# Mus musculus Grm1, Metabotropic glutamate receptor 1

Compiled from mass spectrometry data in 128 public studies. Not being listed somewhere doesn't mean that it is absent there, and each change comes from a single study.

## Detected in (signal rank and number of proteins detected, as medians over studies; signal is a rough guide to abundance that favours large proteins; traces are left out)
thalamus; no. 610 of 8800 (1 study)
cerebellum; no. 700 of 3600 (11 studies, middle half 580 to 1100)
Purkinje cells; no. 640 of 2600 (1 study)
CT26 cells; no. 750 of 2100 (1 study)
Hoxb8-derived neutrophils; no. 1000 of 3900 (1 study)
striatum; no. 1900 of 6100 (6 studies, 1400 to 3000)
olfactory bulb; no. 1800 of 5200 (2 studies, 1600 to 2000)
brain; no. 1900 of 5800 (31 studies, middle half 1200 to 2500)
prefrontal cortex; no. 2000 of 5600 (4 studies, 1700 to 2600)
hypothalamus; no. 2300 of 6300 (5 studies, 1500 to 3300)
dentate gyrus; no. 2100 of 4700 (1 study)
embryonic stem cells; no. 2500 of 6600 (4 studies, 1600 to 4100)
hippocampus; no. 2200 of 5000 (27 studies, middle half 1800 to 2600)
T cells; no. 2900 of 7400 (1 study)
cerebral cortex; no. 2800 of 6600 (9 studies, middle half 2600 to 3100)
cortex; no. 2900 of 5400 (2 studies)
spleen; no. 3800 of 8600 (2 studies, 2900 to 4600)
hippocampal neurons; no. 3700 of 8000 (1 study)
nucleus accumbens; no. 3200 of 5400 (1 study)
spinal cord macrophages; no. 4100 of 8400 (1 study)
retina; no. 3900 of 7500 (2 studies, 3300 to 4500)
CD8+ T cells; no. 3700 of 6700 (1 study)
kidney; no. 4200 of 7900 (3 studies, 3700 to 4900)
microglia; no. 4100 of 7400 (1 study)
γδT17 cells; no. 4000 of 6100 (1 study)
forearm bone; no. 4200 of 6400 (1 study)
pelvis; no. 4100 of 6100 (1 study)
IMG microglial cells; no. 5000 of 8300 (1 study)
liver; no. 5000 of 7900 (2 studies, 3900 to 6000)
Hepa 1-6 cells; no. 5100 of 7800 (1 study)
ovary; no. 5300 of 7900 (1 study)
primary neurons; no. 5900 of 9200 (1 study)
cortical neurons; no. 5700 of 8600 (1 study)

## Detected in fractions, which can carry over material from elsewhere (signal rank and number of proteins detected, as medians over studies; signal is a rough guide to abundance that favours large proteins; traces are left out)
cerebellum, synaptic membranes; no. 390 of 3000 (1 study)
brain, membranes; no. 630 of 4300 (2 studies, 490 to 760)
gonadal white adipocytes, culture medium; no. 1100 of 6900 (1 study)
striatum, synaptosomes; no. 1400 of 7800 (1 study)
cerebral cortex, synaptoneurosomes; no. 1900 of 8600 (1 study)
mesothelial cells, membranes; no. 1600 of 6000 (1 study)
hippocampus, synaptosomes; no. 1500 of 5000 (1 study)
embryonic stem cells, chromatin; no. 1900 of 7900 (1 study)
pluripotent stem cells, chromatin; no. 1600 of 5600 (1 study)

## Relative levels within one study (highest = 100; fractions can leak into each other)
brain 100, kidney 14, liver 11
cerebellum 100, hippocampus 27, cerebral cortex 22
brain 100, liver 10, kidney 9
fractions of neural stem cells: nucleus 100, cytosol 33, whole 25
cerebellum 100, tectum 26, striatum 26, septum 19, down to frontal cortex 16

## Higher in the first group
4 weeks vs 1 week of age [brain of C57BL/6J mice]: 2.8× (n=9)
day 4 neutrophils vs day 0 progenitors, control cells [neutrophils differentiated from mouse Hoxb8 cells for 4 days vs mouse Hoxb8 cell-derived progenitors, before differentiation]: quantified only in d4 control (n=3)

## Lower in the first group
CYLD-deficient vs wild-type, day 3 of reprogramming [mouse embryonic fibroblasts and early iPSC colonies during reprogramming with Yamanaka factors]: 1.9× (n=3)
late 1-cell embryo vs MII oocyte [mouse oocytes and preimplantation embryos]: quantified only in MII oocyte (n=3)
Mfn2 knockout vs control, at 8 weeks [YFP-high sorted Purkinje neurons of mice]: 6.2× (n=3)

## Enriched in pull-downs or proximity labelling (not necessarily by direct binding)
anti-Gαo immunoprecipitate (GDP-treated lysate) vs control IgG immunoprecipitate [immunoprecipitates from adult mouse brain lysates]: quantified only in Gαo GDP (n=3)
light irradiation (100 mA) vs no light [biotin-labeled proteins enriched from mouse cerebellum after in vivo photo-proximity labeling with GRID2 nanobody Nb381-DBF and labeling reagent 2]: 2.6× (n=2)
light irradiation (50 mA) vs 0 mA [biotin-labeled proteins enriched from mouse cerebellum after in vivo photo-proximity labeling with GRID2 nanobody Nb381-DBF and labeling reagent 2]: 2.7× (n=2)
light irradiation (100 mA) vs no light [biotin-labeled proteins enriched from mouse cerebellum after in vivo photo-proximity labeling with GRID2 nanobody Nb381-DBF and labeling reagent 3 (Hyd-PEG4-dBt)]: 5.4× (n=2)
light irradiation (50 mA) vs no light [biotin-labeled proteins enriched from mouse cerebellum after in vivo photo-proximity labeling with GRID2 nanobody Nb381-DBF and labeling reagent 3 (Hyd-PEG4-dBt)]: 3.4× (n=2)
Nb381-DBF (GRID2-targeted) vs MBF-COOH photosensitizer [biotin-labeled proteins enriched from mouse cerebellum after in vivo photo-proximity labeling with labeling reagent 2]: 3.9× (n=2)
Homer1 turboID vs cytosolic turboID [streptavidin pull-downs of biotinylated proteins from mouse cortical neurons]: 2.8× (n=2)

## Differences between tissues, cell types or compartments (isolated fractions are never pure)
isolated brain endothelial cells vs full brain tissue [Mus musculus]: 44× lower (n=4)
cerebellum vs hippocampus, males [Mus musculus synaptic membranes]: 7.9× higher (n=4)
cerebellum vs frontal cortex [Mus musculus]: 6.1× higher (n=8)
dorsal spinal cord vs dorsal root ganglia [Mus musculus]: quantified only in Spinal cord (n=6)
kidney vs brain [Mus musculus]: 7.4× lower (n=2)
kidney vs brain [Mus musculus]: 12× lower (n=2)
liver vs brain [Mus musculus]: 9.3× lower (n=2)
liver vs brain [Mus musculus]: 10× lower (n=2)
nucleus vs whole cell input [mouse neural stem cells]: 3.7× higher (n=4)
nucleus vs cytosol [mouse neural stem cells]: 3× higher (n=4)

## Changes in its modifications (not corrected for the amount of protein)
S853 phosphorylation (P97772): pilocarpine-induced status epilepticus vs mock treatment, both 4 h after, diazepam given to both [hippocampus of adult male C57BL/6N mice]: 1.4× lower (n=4)